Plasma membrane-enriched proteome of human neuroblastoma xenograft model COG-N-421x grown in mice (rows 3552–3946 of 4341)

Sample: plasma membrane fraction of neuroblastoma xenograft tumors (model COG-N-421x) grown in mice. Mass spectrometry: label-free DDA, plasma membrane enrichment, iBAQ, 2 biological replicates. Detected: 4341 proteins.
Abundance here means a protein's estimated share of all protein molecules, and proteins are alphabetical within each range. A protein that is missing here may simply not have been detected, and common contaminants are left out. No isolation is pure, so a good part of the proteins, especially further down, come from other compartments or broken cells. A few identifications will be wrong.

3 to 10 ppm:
Sarcoplasmic/endoplasmic reticulum calcium ATPase 3 (ATP2A3): usual location: nucleus and endoplasmic reticulum; Calcium homeostasis endoplasmic reticulum protein (CHERP): usual location: cytoplasm and perinuclear region; Charged multivesicular body protein 7 (CHMP7): usual location: cytoplasm and nucleus; Conserved oligomeric Golgi complex subunit 3 (COG3): usual location: Golgi; Pre-mRNA-splicing factor ATP-dependent RNA helicase DHX16 (DHX16): usual location: nucleus and nucleoplasm; ATP-dependent DNA/RNA helicase DHX36 (DHX36): usual location: nucleus and cytoplasm; Exocyst complex component 7 (EXOC7): usual location: cytoplasm and cytosol; Protein NOXP20 (FAM114A1): usual location: cytoplasm; FYVE, RhoGEF and PH domain-containing protein 4 (FGD4): usual location: cytoplasm and cytoskeleton; RNA-binding protein FXR2 (FXR2): usual location: cytoplasm and cytoplasmic ribonucleoprotein granule; Endothelial transcription factor GATA-2 (GATA2): usual location: nucleus; Golgin subfamily A member 2 (GOLGA2): usual location: Golgi and endoplasmic reticulum; Hydroxyacyl-coenzyme A dehydrogenase, mitochondrial (HADH): usual location: mitochondrion; Inositol 1,4,5-trisphosphate-gated calcium channel ITPR3 (ITPR3): usual location: endoplasmic reticulum and cytoplasmic vesicle; Major facilitator superfamily domain-containing protein 6 (MFSD6): usual location: membrane; Exosome RNA helicase MTR4 (MTREX): usual location: nucleus and nucleoplasm.
Netrin-G2 (NTNG2): usual location: cell membrane; RING finger protein 214 (RNF214); Transcription factor 4 (TCF4): usual location: nucleus; Alpha-globin transcription factor CP2 (TFCP2): usual location: nucleus; Transmembrane protein 132C (TMEM132C): usual location: membrane; Trafficking protein particle complex subunit 9 (TRAPPC9): usual location: Golgi and endoplasmic reticulum; WD repeat-containing protein 91 (WDR91): usual location: early endosome membrane and late endosome membrane; WD repeat domain phosphoinositide-interacting protein 2 (WIPI2): usual location: preautophagosomal structure membrane; Pre-mRNA-splicing regulator WTAP (WTAP): usual location: nucleus and nucleoplasm; Zinc finger MYM-type protein 2 (ZMYM2): usual location: nucleus.

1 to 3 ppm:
Alanine--tRNA ligase, mitochondrial (AARS2): usual location: mitochondrion; Protein AATF (AATF): usual location: nucleus and nucleolus; Bile salt export pump (ABCB11): usual location: apical cell membrane and recycling endosome membrane; Mitochondrial potassium channel ATP-binding subunit (ABCB8): usual location: mitochondrion; ATP-binding cassette sub-family F member 3 (ABCF3); Broad substrate specificity ATP-binding cassette transporter ABCG2 (ABCG2): usual location: cell membrane and apical cell membrane; Acyl-CoA-binding domain-containing protein 6 (ACBD6): usual location: cytoplasm and nucleus; Apoptotic chromatin condensation inducer in the nucleus (ACIN1): usual location: nucleus and nucleoplasm; Cytoplasmic aconitate hydratase (ACO1): usual location: cytoplasm and cytosol; Acyl-coenzyme A thioesterase 1 (ACOT1): usual location: cytoplasm and cytosol; Activin receptor type-1 (ACVR1): usual location: membrane; Disintegrin and metalloproteinase domain-containing protein 15 (ADAM15): usual location: endomembrane system and cell junction; Adenylate cyclase type 7 (ADCY7): usual location: membrane; Activity-dependent neuroprotector homeobox protein (ADNP): usual location: nucleus and chromosome; Afadin (AFDN): usual location: cell junction and adherens junction; ATPase family gene 2 protein homolog A (AFG2A): usual location: cytoplasm and mitochondrion; A-kinase anchor protein 8-like (AKAP8L): usual location: nucleus and pml body; Delta-1-pyrroline-5-carboxylate dehydrogenase, mitochondrial (ALDH4A1): usual location: mitochondrion; Dol-P-Man:Man(7)GlcNAc(2)-PP-Dol alpha-1,6-mannosyltransferase (ALG12): usual location: endoplasmic reticulum; Alkaline phosphatase, tissue-nonspecific isozyme (ALPL): usual location: cell membrane and extracellular vesicle membrane; Anaphase-promoting complex subunit 5 (ANAPC5): usual location: nucleus and cytoplasm; Anaphase-promoting complex subunit 7 (ANAPC7): usual location: cytoplasm and cytoskeleton; Ankyrin repeat and MYND domain-containing protein 2 (ANKMY2): usual location: cell projection and cilium; Ankyrin repeat domain-containing protein 13A (ANKRD13A): usual location: cell membrane and late endosome; Ankyrin repeat and SAM domain-containing protein 1A (ANKS1A): usual location: cytoplasm and cell projection; Anoctamin-8 (ANO8): usual location: cell membrane; AP-3 complex subunit beta-2 (AP3B2): usual location: cytoplasmic vesicle and clathrin-coated vesicle membrane; AP-5 complex subunit zeta-1 (AP5Z1): usual location: cytoplasm and nucleus; Amyloid beta precursor like protein 1 (APLP1): usual location: cell membrane and cytoplasm.
RNA helicase aquarius (AQR): usual location: nucleus and nucleoplasm; Rho GTPase-activating protein 22 (ARHGAP22): usual location: cytoplasm and nucleus; E3 ubiquitin-protein ligase ARIH2 (ARIH2): usual location: nucleus and cytoplasm; Asparagine synthetase [glutamine-hydrolyzing] (ASNS); Transcriptional regulator ATRX (ATRX): usual location: nucleus and chromosome; BAR/IMD domain-containing adapter protein 2 (BAIAP2): usual location: cytoplasm and membrane; Lys-63-specific deubiquitinase BRCC36 (BRCC3): usual location: nucleus and cytoplasm; Bromodomain-containing protein 3 (BRD3): usual location: nucleus and chromosome; Protein Njmu-R1 (C17orf75): usual location: Golgi and cytoplasmic vesicle; Protein C1orf43 (C1orf43): usual location: membrane and Golgi; Voltage-dependent N-type calcium channel subunit alpha-1B (CACNA1B): usual location: membrane; Voltage-dependent R-type calcium channel subunit alpha-1E (CACNA1E): usual location: membrane; Chromobox protein homolog 8 (CBX8): usual location: nucleus; Cell division cycle and apoptosis regulator protein 1 (CCAR1): usual location: cytoplasm and perinuclear region; Coiled-coil domain-containing protein 6 (CCDC6): usual location: cytoplasm and cytoskeleton; Coiled-coil domain-containing protein 85C (CCDC85C): usual location: cell junction and tight junction; Coiled-coil domain-containing protein 97 (CCDC97): usual location: nucleus; G1/S-specific cyclin-D1 (CCND1): usual location: nucleus and cytoplasm; Cadherin-11 (CDH11): usual location: cell membrane; Cadherin EGF LAG seven-pass G-type receptor 2 (CELSR2): usual location: cell membrane; Cadherin EGF LAG seven-pass G-type receptor 3 (CELSR3): usual location: cell membrane; Carbohydrate sulfotransferase 10 (CHST10): usual location: Golgi; Carbohydrate sulfotransferase 2 (CHST2): usual location: Golgi; CLIP-associating protein 2 (CLASP2): usual location: cytoplasm and cytoskeleton; CAP-Gly domain-containing linker protein 2 (CLIP2): usual location: cytoplasm and cytoskeleton; Calsyntenin-3 (CLSTN3): usual location: postsynaptic cell membrane and endoplasmic reticulum; CCR4-NOT transcription complex subunit 11 (CNOT11): usual location: cytoplasm and nucleus; Contactin-3 (CNTN3): usual location: cell membrane; Conserved oligomeric Golgi complex subunit 1 (COG1): usual location: Golgi.
Conserved oligomeric Golgi complex subunit 5 (COG5): usual location: cytoplasm and cytosol; Conserved oligomeric Golgi complex subunit 7 (COG7): usual location: Golgi; Coilin (COIL): usual location: nucleus and cajal body; Collagen alpha-3(VI) chain (COL6A3): usual location: secreted and extracellular space; Cleavage and polyadenylation specificity factor subunit 2 (CPSF2): usual location: nucleus; CREB-binding protein (CREBBP): usual location: cytoplasm and nucleus; Adapter molecule crk (CRK): usual location: cytoplasm and cell membrane; Casein kinase I isoform gamma-3 (CSNK1G3): usual location: cytoplasm; Cleavage stimulation factor subunit 2 (CSTF2): usual location: nucleus; CTD nuclear envelope phosphatase 1 (CTDNEP1): usual location: endoplasmic reticulum and nucleus; Carboxy-terminal domain RNA polymerase II polypeptide A small phosphatase 1 (CTDSP1): usual location: nucleus; Catenin delta-2 (CTNND2): usual location: nucleus and cell junction; Procathepsin L (CTSL): usual location: lysosome and apical cell membrane; Disabled homolog 2 (DAB2): usual location: cytoplasm and cytoplasmic vesicle; Small ribosomal subunit protein mS29 (DAP3): usual location: mitochondrion; Lipoamide acyltransferase component of branched-chain alpha-keto acid dehydrogenase complex, mitochondrial (DBT): usual location: mitochondrion; Discoidin, CUB and LCCL domain-containing protein 2 (DCBLD2): usual location: membrane; mRNA-decapping enzyme 1B (DCP1B): usual location: cytoplasm and nucleus; ATP-dependent RNA helicase DDX24 (DDX24): usual location: cytoplasm and nucleus; Probable ATP-dependent RNA helicase DDX27 (DDX27): usual location: nucleus and nucleolus; Probable ATP-dependent RNA helicase DDX49 (DDX49): usual location: nucleus and nucleolus; Probable ATP-dependent RNA helicase DDX52 (DDX52): usual location: nucleus and nucleolus; DENN domain-containing protein 11 (DENND11); 2-oxoadipate dehydrogenase complex component E1 (DHTKD1): usual location: mitochondrion; Disco-interacting protein 2 homolog B (DIP2B): usual location: cell projection and dendrite; Exosome complex exonuclease RRP44 (DIS3): usual location: cytoplasm and nucleus; Dystrophin (DMD): usual location: cell membrane and sarcolemma; Dolichol kinase (DOLK): usual location: endoplasmic reticulum; Dystonin (DST): usual location: cytoplasm and cytoskeleton.
Ethylmalonyl-CoA decarboxylase (ECHDC1): usual location: cytoplasm and cytosol; Endothelial differentiation-related factor 1 (EDF1): usual location: cytoplasm and nucleus; Epidermal growth factor-like protein 7 (EGFL7): usual location: secreted and extracellular space; Engulfment and cell motility protein 2 (ELMO2): usual location: cytoplasm and cytosol; Very long chain fatty acid elongase 6 (ELOVL6): usual location: endoplasmic reticulum; Ribosomal RNA small subunit methyltransferase NEP1 (EMG1): usual location: nucleus and nucleolus; EMILIN-3 (EMILIN3): usual location: secreted and extracellular space; EPM2A-interacting protein 1 (EPM2AIP1): usual location: endoplasmic reticulum; ELKS/Rab6-interacting/CAST family member 1 (ERC1): usual location: cytoplasm and cytoskeleton; Erythroid membrane-associated protein (ERMAP): usual location: cell membrane and cytoplasm; Endoplasmic reticulum metallopeptidase 1 (ERMP1): usual location: endoplasmic reticulum; Exocyst complex component 6 (EXOC6): usual location: cytoplasm and perinuclear region; Exocyst complex component 6B (EXOC6B); Exostosin-2 (EXT2): usual location: Golgi and endoplasmic reticulum; Protein phosphatase EYA3 (EYA3): usual location: cytoplasm and nucleus; Coagulation factor X (F10): usual location: secreted; Protein FAM131B (FAM131B); NADPH:adrenodoxin oxidoreductase, mitochondrial (FDXR): usual location: mitochondrion; Fermitin family homolog 3 (FERMT3): usual location: cell projection and podosome; FK506-binding protein 15 (FKBP15): usual location: cytoplasm and cell projection; Protein flightless-1 homolog (FLII): usual location: nucleus and cytoplasm; Fragile X messenger ribonucleoprotein 1 (FMR1): usual location: cytoplasm and cytoplasmic ribonucleoprotein granule; Ketosamine-3-kinase (FN3KRP); Protein farnesyltransferase subunit beta (FNTB); Forkhead box protein K1 (FOXK1): usual location: nucleus and cytoplasm; GA-binding protein alpha chain (GABPA): usual location: nucleus; Cyclin-G-associated kinase (GAK): usual location: cytoplasm and perinuclear region; Polypeptide N-acetylgalactosaminyltransferase 1 (GALNT1): usual location: Golgi and secreted; N-acetylgalactosaminyltransferase 7 (GALNT7): usual location: Golgi.
Gigaxonin (GAN): usual location: cytoplasm and cytoskeleton; Transcriptional repressor p66-beta (GATAD2B): usual location: nucleus and chromosome; Ganglioside-induced differentiation-associated protein 2 (GDAP2); Glutamine--fructose-6-phosphate aminotransferase [isomerizing] 2 (GFPT2); Guanine nucleotide-binding protein subunit alpha-12 (GNA12): usual location: cell membrane and lateral cell membrane; Nucleolar GTP-binding protein 2 (GNL2): usual location: nucleus and nucleolus; G-patch domain and KOW motifs-containing protein (GPKOW): usual location: nucleus; Protein GPR108 (GPR108): usual location: Golgi; Lysosomal cholesterol signaling protein (GPR155): usual location: lysosome; Glutamate receptor ionotropic, kainate 2 (GRIK2): usual location: cell membrane and postsynaptic cell membrane; Gasdermin-E (GSDME): usual location: cell membrane and cytoplasm; GTP-binding protein 1 (GTPBP1): usual location: cytoplasm; Guanylate kinase (GUK1): usual location: photoreceptor inner segment and cytoplasm; Beta-glucuronidase (GUSB): usual location: lysosome; Glycogen [starch] synthase, muscle (GYS1); Histidine--tRNA ligase, mitochondrial (HARS2): usual location: mitochondrion; HAUS augmin-like complex subunit 3 (HAUS3): usual location: cytoplasm and cytoskeleton; HEAT repeat-containing protein 3 (HEATR3); HEAT repeat-containing protein 5B (HEATR5B): usual location: cytoplasm and perinuclear region; HEAT repeat-containing protein 6 (HEATR6); Porphobilinogen deaminase (HMBS): usual location: cytoplasm and cytosol; Heterogeneous nuclear ribonucleoprotein H2 (HNRNPH2): usual location: nucleus and nucleoplasm; Heterogeneous nuclear ribonucleoprotein U-like protein 1 (HNRNPUL1): usual location: nucleus; Islet cell autoantigen 1 (ICA1): usual location: cytoplasm and cytosol; Protein turtle homolog A (IGSF9): usual location: cell membrane and synapse; Integrator complex subunit 11 (INTS11): usual location: nucleus and cytoplasm; Integrator complex subunit 4 (INTS4): usual location: nucleus and cytoplasm; Immunoglobulin superfamily containing leucine-rich repeat protein 2 (ISLR2): usual location: cell membrane; Protein IWS1 homolog (IWS1): usual location: nucleus.
Katanin p60 ATPase-containing subunit A-like 1 (KATNAL1): usual location: cytoplasm and cytoskeleton; Katanin p80 WD40 repeat-containing subunit B1 (KATNB1): usual location: cytoplasm and cytoskeleton; Kelch repeat and BTB domain-containing protein 6 (KBTBD6): usual location: cytoplasm and nucleus; Kelch-like ECH-associated protein 1 (KEAP1): usual location: cytoplasm and nucleus; Dyslexia-associated protein KIAA0319-like protein (KIAA0319L): usual location: cytoplasmic granule membrane and Golgi; Kinesin-like protein KIF3A (KIF3A): usual location: cytoplasm and cytoskeleton; Kin of IRRE-like protein 1 (KIRREL1): usual location: cell membrane; Kelch-like protein 13 (KLHL13); Protein KTI12 homolog (KTI12); EKC/KEOPS complex subunit LAGE3 (LAGE3): usual location: cytoplasm and nucleus; Ribosomal biogenesis protein LAS1L (LAS1L): usual location: nucleus and nucleolus; Low-density lipoprotein receptor (LDLR): usual location: cell membrane and membrane; Lysophosphatidylcholine acyltransferase 2 (LPCAT2): usual location: endoplasmic reticulum and Golgi; Lysophospholipid acyltransferase LPCAT4 (LPCAT4): usual location: endoplasmic reticulum; Leucine-rich repeat and calponin homology domain-containing protein 2 (LRCH2); Leucine-rich repeat and calponin homology domain-containing protein 4 (LRCH4): usual location: cell membrane; Leucine-rich repeat flightless-interacting protein 1 (LRRFIP1): usual location: nucleus and cytoplasm; Leucine-rich repeat neuronal protein 3 (LRRN3): usual location: membrane; Leucine zipper putative tumor suppressor 1 (LZTS1): usual location: cytoplasm and cell membrane; Mitotic spindle assembly checkpoint protein MAD1 (MAD1L1): usual location: nucleus and chromosome; Melanoma-associated antigen 1 (MAGEA1): usual location: cytoplasm and nucleus; Glycoprotein endo-alpha-1,2-mannosidase (MANEA): usual location: Golgi; MANSC domain-containing protein 1 (MANSC1): usual location: membrane; MAP7 domain-containing protein 1 (MAP7D1): usual location: cytoplasm and cytoskeleton; MAP/microtubule affinity-regulating kinase 3 (MARK3): usual location: cell membrane and cell projection; Methyl-CpG-binding domain protein 3 (MBD3): usual location: nucleus and chromosome; Midasin (MDN1): usual location: nucleus and nucleolus; Methyl-CpG-binding protein 2 (MECP2): usual location: nucleus; eEF1A lysine and N-terminal methyltransferase (METTL13): usual location: cytoplasm and nucleus.
GATOR2 complex protein MIOS (MIOS): usual location: lysosome; DNA mismatch repair protein Mlh1 (MLH1): usual location: nucleus and chromosome; Vacuolar fusion protein MON1 homolog B (MON1B); U3 small nucleolar ribonucleoprotein protein MPP10 (MPHOSPH10): usual location: nucleus and nucleolus; Myeloperoxidase (MPO): usual location: lysosome; Large ribosomal subunit protein mL38 (MRPL38): usual location: mitochondrion; Small ribosomal subunit protein mS34 (MRPS34): usual location: mitochondrion; Magnesium transporter MRS2 homolog, mitochondrial (MRS2): usual location: mitochondrion; Metastasis-associated protein MTA1 (MTA1): usual location: nucleus and cytoplasm; Metastasis-associated protein MTA2 (MTA2): usual location: nucleus; Microtubule cross-linking factor 2 (MTCL2): usual location: cytoplasm and cytoskeleton; Monofunctional C1-tetrahydrofolate synthase, mitochondrial (MTHFD1L): usual location: mitochondrion; Myotubularin-related protein 9 (MTMR9): usual location: cytoplasm and cell projection; Serine/threonine-protein kinase mTOR (MTOR): usual location: lysosome and endoplasmic reticulum; Poly(A) RNA polymerase, mitochondrial (MTPAP): usual location: cytoplasm and mitochondrion; Multivesicular body subunit 12B (MVB12B): usual location: endosome and late endosome membrane; Major vault protein (MVP): usual location: cytoplasm and nucleus; Myb-binding protein 1A (MYBBP1A): usual location: cytoplasm and nucleus; Unconventional myosin-Va (MYO5A); Condensin-2 complex subunit G2 (NCAPG2): usual location: nucleus; Kinetochore protein NDC80 homolog (NDC80): usual location: nucleus and chromosome; Protein NDRG2 (NDRG2): usual location: cytoplasm and perinuclear region; Bifunctional heparan sulfate N-deacetylase/N-sulfotransferase 1 (NDST1): usual location: Golgi; Sialidase-3 (NEU3): usual location: cell membrane and membrane; 60S ribosomal export protein NMD3 (NMD3): usual location: cytoplasm and nucleus; Nucleolar protein 10 (NOL10): usual location: nucleus and nucleolus; Nucleolar protein 11 (NOL11): usual location: nucleus and nucleolus; Nucleolar protein 4-like (NOL4L); Nucleolar protein 9 (NOP9).
Carboxyl-terminal PDZ ligand of neuronal nitric oxide synthase protein (NOS1AP): usual location: cell projection and filopodium; Nitric oxide synthase 3 (NOS3): usual location: cell membrane and membrane; Nitric oxide synthase-interacting protein (NOSIP): usual location: cytoplasm and nucleus; Cytosolic purine 5'-nucleotidase (NT5C2): usual location: cytoplasm and cytosol; 5'-nucleotidase (NT5E): usual location: cell membrane; Nuclear pore complex protein Nup153 (NUP153): usual location: nucleus and nuclear pore complex; Nuclear pore complex protein Nup214 (NUP214): usual location: nucleus and nuclear pore complex; Oxysterol-binding protein-related protein 11 (OSBPL11): usual location: late endosome membrane and Golgi; Deubiquitinase OTUD6B (OTUD6B); Poly(A) polymerase alpha (PAPOLA): usual location: cytoplasm and nucleus; Propionyl-CoA carboxylase beta chain, mitochondrial (PCCB): usual location: mitochondrion; Protocadherin beta-8 (PCDHB8): usual location: cell membrane; Phosphoenolpyruvate carboxykinase [GTP], mitochondrial (PCK2): usual location: mitochondrion; Choline-phosphate cytidylyltransferase A (PCYT1A): usual location: cytoplasm and cytosol; 2',5'-phosphodiesterase 12 (PDE12): usual location: mitochondrion; Platelet-derived growth factor receptor beta (PDGFRB): usual location: cell membrane and cytoplasmic vesicle; 3-phosphoinositide-dependent protein kinase 1 (PDPK1/PDPK2P): usual location: cytoplasm and nucleus; Pyruvate dehydrogenase phosphatase regulatory subunit, mitochondrial (PDPR): usual location: mitochondrion; Phosphatidylinositol N-acetylglucosaminyltransferase subunit Q (PIGQ): usual location: membrane; Phosphatidylinositol 4-phosphate 3-kinase C2 domain-containing subunit alpha (PIK3C2A): usual location: cell membrane and cytoplasmic vesicle; Phosphatidylinositol 3-kinase catalytic subunit type 3 (PIK3C3): usual location: midbody and late endosome; Phosphoinositide 3-kinase regulatory subunit 4 (PIK3R4): usual location: late endosome and cytoplasmic vesicle; Phosphatidylinositol transfer protein alpha isoform (PITPNA): usual location: cytoplasm and nucleus; Cytoplasmic phosphatidylinositol transfer protein 1 (PITPNC1): usual location: cytoplasm; Presequence protease, mitochondrial (PITRM1): usual location: mitochondrion; Multifunctional procollagen lysine hydroxylase and glycosyltransferase LH3 (PLOD3): usual location: rough endoplasmic reticulum and endoplasmic reticulum; Plexin-A3 (PLXNA3): usual location: cell membrane; Plexin-C1 (PLXNC1): usual location: membrane; Patatin-like phospholipase domain-containing protein 2 (PNPLA2): usual location: lipid droplet and cell membrane.
Protein O-glucosyltransferase 3 (POGLUT3): usual location: endoplasmic reticulum; Pogo transposable element with ZNF domain (POGZ): usual location: nucleus and chromosome; DNA-directed RNA polymerase III subunit RPC4 (POLR3D): usual location: nucleus; DNA-directed RNA polymerase III subunit RPC5 (POLR3E): usual location: nucleus; Liprin-alpha-3 (PPFIA3): usual location: cytoplasm and cytoplasmic vesicle; Peptidyl-prolyl cis-trans isomerase D (PPID): usual location: cytoplasm and nucleus; Protein phosphatase 1 regulatory subunit 3F (PPP1R3F): usual location: membrane; Neurabin-2 (PPP1R9B): usual location: cytoplasm and cytoskeleton; Serine/threonine-protein phosphatase 4 regulatory subunit 2 (PPP4R2): usual location: cytoplasm and cytoskeleton; DNA primase small subunit (PRIM1); Serine/threonine-protein kinase D2 (PRKD2): usual location: cytoplasm and cell membrane; Protein arginine N-methyltransferase 3 (PRMT3): usual location: cytoplasm and cytosol; Protein PRRC2A (PRRC2A): usual location: cytoplasm and nucleus; Phosphoribosyltransferase domain-containing protein 1 (PRTFDC1); Prostamide/prostaglandin F synthase (PRXL2B): usual location: cytoplasm and cytosol; Protein patched homolog 1 (PTCH1): usual location: cell membrane; Tyrosine-protein phosphatase non-receptor type 9 (PTPN9): usual location: cytoplasm; Receptor-type tyrosine-protein phosphatase gamma (PTPRG): usual location: membrane; Receptor-type tyrosine-protein phosphatase N2 (PTPRN2): usual location: cytoplasmic vesicle and secretory vesicle membrane; Rab-like protein 3 (RABL3); Rab-like protein 6 (RABL6): usual location: cytoplasm and nucleus; E3 ubiquitin-protein ligase RAD18 (RAD18): usual location: nucleus and cytoplasm; Ral GTPase-activating protein subunit beta (RALGAPB); Pre-mRNA-splicing factor RBM22 (RBM22): usual location: nucleus and cytoplasm; RNA-binding protein 26 (RBM26); RNA-binding protein 28 (RBM28): usual location: nucleus and nucleolus; REST corepressor 1 (RCOR1): usual location: nucleus; Transcription factor p65 (RELA): usual location: nucleus and cytoplasm; RAB11-binding protein RELCH (RELCH): usual location: recycling endosome and Golgi.
All-trans-retinol 13,14-reductase (RETSAT): usual location: endoplasmic reticulum; E3 ubiquitin-protein ligase rififylin (RFFL): usual location: cytoplasm and cytosol; Regulator of G-protein signaling 12 (RGS12): usual location: nucleus and cytoplasm; Telomere-associated protein RIF1 (RIF1): usual location: nucleus and chromosome; Rho family-interacting cell polarization regulator 1 (RIPOR1): usual location: cytoplasm and Golgi; RNA-binding protein RO60 (RO60): usual location: cytoplasm; Rho-associated protein kinase 1 (ROCK1): usual location: cytoplasm and cytoskeleton; Regulation of nuclear pre-mRNA domain-containing protein 2 (RPRD2); Replication termination factor 2 (RTF2): usual location: chromosome; Rotatin (RTTN): usual location: cytoplasm and cytoskeleton; RUN and FYVE domain-containing protein 1 (RUFY1): usual location: early endosome membrane; AP-4 complex accessory subunit RUSC2 (RUSC2): usual location: cytoplasm and cytosol; Histone deacetylase complex subunit SAP18 (SAP18): usual location: nucleus and cytoplasm; Protein strawberry notch homolog 1 (SBNO1): usual location: nucleus; SR-related and CTD-associated factor 4 (SCAF4): usual location: nucleus; Vesicle-trafficking protein SEC22a (SEC22A): usual location: endoplasmic reticulum; SEC14 domain and spectrin repeat-containing protein 1 (SESTD1); Seizure protein 6 homolog (SEZ6): usual location: cell membrane; Seizure 6-like protein (SEZ6L): usual location: endoplasmic reticulum; Paired amphipathic helix protein Sin3a (SIN3A): usual location: nucleus and nucleolus; Brain mitochondrial carrier protein 1 (SLC25A14): usual location: mitochondrion; Cationic amino acid transporter 2 (SLC7A2): usual location: cell membrane; Sodium/calcium exchanger 2 (SLC8A2): usual location: cell membrane and basolateral cell membrane; Solute carrier organic anion transporter family member 4A1 (SLCO4A1): usual location: cell membrane; STE20-like serine/threonine-protein kinase (SLK): usual location: cytoplasm; SAFB-like transcription modulator (SLTM): usual location: nucleus; Structural maintenance of chromosomes flexible hinge domain-containing protein 1 (SMCHD1): usual location: chromosome; Acid sphingomyelinase-like phosphodiesterase 3b (SMPDL3B): usual location: secreted and cell membrane; Protein-lysine N-trimethyltransferase SMYD5 (SMYD5): usual location: cytoplasm.
Small nuclear ribonucleoprotein-associated protein N (SNRPN/SNRPB): usual location: nucleus; Sorting nexin-12 (SNX12): usual location: membrane; Sorting nexin-9 (SNX9): usual location: cytoplasmic vesicle membrane and cell membrane; Sperm-associated antigen 5 (SPAG5): usual location: cytoplasm and cytoskeleton; Kinetochore protein Spc25 (SPC25): usual location: nucleus and chromosome; Protein Spindly (SPDL1): usual location: cytoplasm and cytoskeleton; Kunitz-type protease inhibitor 2 (SPINT2): usual location: cell membrane and cytoplasm; SRC kinase signaling inhibitor 1 (SRCIN1): usual location: cytoplasm and cytoskeleton; CMP-N-acetylneuraminate-beta-galactosamide-alpha-2,3-sialyltransferase 2 (ST3GAL2): usual location: Golgi and secreted; Alpha-N-acetylneuraminate alpha-2,8-sialyltransferase ST8SIA3 (ST8SIA3): usual location: Golgi; Stabilin-1 (STAB1): usual location: membrane; STAM-binding protein (STAMBP): usual location: nucleus and membrane; Stathmin-4 (STMN4): usual location: Golgi and cell projection; Striatin-interacting protein 1 (STRIP1): usual location: cytoplasm; Sulfite oxidase, mitochondrial (SUOX): usual location: mitochondrion; Transcription elongation factor SPT6 (SUPT6H): usual location: nucleus; ATP-dependent RNA helicase SUPV3L1, mitochondrial (SUPV3L1): usual location: nucleus and mitochondrion; Synaptic vesicle 2-related protein (SVOP): usual location: cytoplasmic vesicle and secretory vesicle; Synapsin-1 (SYN1): usual location: synapse and Golgi; E3 ubiquitin-protein ligase synoviolin (SYVN1): usual location: endoplasmic reticulum; TATA-binding protein-associated factor 2N (TAF15): usual location: nucleus and cytoplasm; Protein TANC2 (TANC2): usual location: cell projection and dendritic spine; Threonine--tRNA ligase, mitochondrial (TARS2): usual location: mitochondrion; Tax1-binding protein 1 (TAX1BP1): usual location: cytoplasm and mitochondrion; TBC domain-containing protein kinase-like protein (TBCK): usual location: cytoplasm and cytoskeleton; Serine/threonine-protein kinase TBK1 (TBK1): usual location: cytoplasm; TRPM8 channel-associated factor 1 (TCAF1): usual location: cell membrane; Transcription elongation factor A protein-like 4 (TCEAL4): usual location: nucleus; Thrombospondin type-1 domain-containing protein 7A (THSD7A): usual location: cell membrane and cell projection.
Talin-2 (TLN2): usual location: cytoplasm and cell junction; Transmembrane protein 108 (TMEM108): usual location: membrane and postsynaptic density; Transmembrane protein 151A (TMEM151A): usual location: endoplasmic reticulum and cell projection; Transmembrane protein 184B (TMEM184B): usual location: membrane; Transmembrane protein 39B (TMEM39B): usual location: endoplasmic reticulum; Protein-tyrosine sulfotransferase 1 (TPST1): usual location: Golgi; Trafficking protein particle complex subunit 10 (TRAPPC10): usual location: Golgi; Trafficking protein particle complex subunit 12 (TRAPPC12): usual location: endoplasmic reticulum and nucleus; Trafficking protein particle complex subunit 8 (TRAPPC8): usual location: Golgi; E3 ubiquitin-protein ligase TRIP12 (TRIP12): usual location: nucleus and nucleoplasm; tRNA (guanine(27)-N(2))-dimethyltransferase (TRMT1L): usual location: nucleus and nucleolus; tRNA (adenine(58)-N(1))-methyltransferase non-catalytic subunit TRM6 (TRMT6): usual location: nucleus; Tetratricopeptide repeat protein 13 (TTC13); Tetratricopeptide repeat protein 28 (TTC28): usual location: cytoplasm and cytoskeleton; Tetratricopeptide repeat protein 39C (TTC39C); Tetratricopeptide repeat protein 7B (TTC7B): usual location: cytoplasm and cytosol; TELO2-interacting protein 1 homolog (TTI1): usual location: cytoplasm; Terminal uridylyltransferase 4 (TUT4): usual location: nucleus and cytoplasm; S-adenosyl-L-methionine-dependent tRNA 4-demethylwyosine synthase TYW1 (TYW1); Ubiquitin-conjugating enzyme E2 J1 (UBE2J1): usual location: endoplasmic reticulum; Ubiquitin conjugation factor E4 B (UBE4B): usual location: cytoplasm and nucleus; UBX domain-containing protein 6 (UBXN6): usual location: cytoplasm and cytosol; Serine/threonine-protein kinase ULK3 (ULK3): usual location: cytoplasm; Ubiquitin carboxyl-terminal hydrolase 10 (USP10): usual location: cytoplasm and nucleus; Ubiquitin carboxyl-terminal hydrolase 29 (USP29): usual location: cytoplasm and perinuclear region; Ubiquitin carboxyl-terminal hydrolase 46 (USP46): usual location: cytoplasm; Ubiquitin carboxyl-terminal hydrolase 47 (USP47): usual location: cytoplasm; Ubiquitin carboxyl-terminal hydrolase 9Y (USP9Y); U3 small nucleolar RNA-associated protein 15 homolog (UTP15): usual location: nucleus and nucleolus.
Versican core protein (VCAN): usual location: secreted and extracellular space; Vacuolar protein sorting-associated protein 18 homolog (VPS18): usual location: late endosome membrane and lysosome; Vacuolar protein sorting-associated protein 26C (VPS26C): usual location: endosome; VPS35 endosomal protein-sorting factor-like (VPS35L): usual location: membrane and endosome; Vacuolar protein-sorting-associated protein 36 (VPS36): usual location: cytoplasm and endosome; Vam6/Vps39-like protein (VPS39): usual location: cytoplasm and lysosome; Vacuolar protein sorting-associated protein 41 homolog (VPS41): usual location: endosome membrane and late endosome membrane; WASH complex subunit 4 (WASHC4): usual location: early endosome; WD repeat and coiled-coil-containing protein (WDCP); WD repeat and HMG-box DNA-binding protein 1 (WDHD1): usual location: nucleus and nucleoplasm; WD repeat-containing protein 11 (WDR11): usual location: cytoplasm and cytoskeleton; WD repeat-containing protein 18 (WDR18): usual location: nucleus and nucleolus; WD repeat-containing protein 26 (WDR26): usual location: cytoplasm and nucleus; WD repeat-containing protein 41 (WDR41): usual location: cytoplasm; WD repeat-containing protein 43 (WDR43): usual location: nucleus and nucleolus; WD repeat-containing protein 46 (WDR46): usual location: nucleus and nucleolus; Protein wntless homolog (WLS): usual location: Golgi and cytoplasmic vesicle membrane; Exportin-6 (XPO6): usual location: nucleus and cytoplasm; YTH domain-containing family protein 3 (YTHDF3): usual location: cytoplasm and cytosol; Palmitoyltransferase ZDHHC15 (ZDHHC15): usual location: Golgi and postsynaptic density; Zinc finger RNA-binding protein (ZFR): usual location: nucleus and cytoplasm.